Amine oxidase [copper-containing] gamma 1 (CuAOgamma1), Arabidopsis thaliana

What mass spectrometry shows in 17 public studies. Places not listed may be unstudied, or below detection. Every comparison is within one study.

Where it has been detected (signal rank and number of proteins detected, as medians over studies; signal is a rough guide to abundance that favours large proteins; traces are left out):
- root: rank 2100 of 6600 (5 studies, 1000 to 4000)
- seed: rank 2400 of 7800 (1 study)
- shoot: rank 2400 of 6100 (2 studies)
- seedling: rank 2900 of 6000 (6 studies, 2100 to 4700)

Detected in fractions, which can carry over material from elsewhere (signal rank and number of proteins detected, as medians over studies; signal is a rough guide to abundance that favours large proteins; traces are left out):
- rosette, apoplast: rank 240 of 780 (1 study)
- leaf apoplast, apoplastic fluid (Arabidopsis thaliana with Albugo laibachii): rank 530 of 2000 (1 study)
- leaf apoplast, apoplastic fluid: rank 500 of 1800 (1 study)
- leaf apoplast, apoplastic fluid (Arabidopsis thaliana with Albugo candida): rank 580 of 2000 (1 study)
- cultured cells, clathrin-coated vesicles: rank 940 of 3400 (1 study)

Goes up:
- pNHP1 line vs wild type — leaves of 28-day-old Arabidopsis thaliana plants — quantified only in pNHP1 (n=3)
- pNHP2 line vs wild type — leaves of 28-day-old Arabidopsis thaliana plants — quantified only in pNHP2 (n=3)
- 10 mM KNO3 vs 1 mM KNO3, in Col-0 wild type — roots of 11-day-old Arabidopsis thaliana seedlings — 2x (n=4)
- 150 mM NaCl for 2 days vs untreated, in bes1-D — seedlings of Arabidopsis thaliana bes1-D mutant — 2.4x (n=3)
- carbon starvation vs control with carbon — Arabidopsis thaliana Col-0 plants — 1.8x (n=4)
- carbon starvation vs control with carbon, in atg5 knockout — Arabidopsis thaliana plants — 1.7x (n=4)
- carbon starvation vs control with carbon, in atg8 nine-gene mutant — Arabidopsis thaliana plants — 2.9x (n=4)

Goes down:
- lon1-1 mutant vs wild type Col-0 — 8-day-old dark-grown seedlings of Arabidopsis thaliana — 1.7x (n=3)
- nitrogen starvation vs control with nitrogen, in atg7 knockout — Arabidopsis thaliana plants — 1.8x (n=4)